Title: DYNC1H1 (Dynein cytoplasmic 1 heavy chain 1), Chlorocebus sabaeus [A0A0D9RD14]

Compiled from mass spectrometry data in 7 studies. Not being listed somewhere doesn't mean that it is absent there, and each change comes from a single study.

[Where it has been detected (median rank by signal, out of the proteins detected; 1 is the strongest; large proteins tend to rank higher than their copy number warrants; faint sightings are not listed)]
- Vero E6 cells | no. 22 of 5100 (2 studies, 14 to 29)
- Vero E6 cells (Chlorocebus sabaeus with Severe acute respiratory syndrome coronavirus 2) | no. 64 of 2900 (6 studies, 14 to 97)
- COS-7 cells | no. 340 of 7900 (1 study)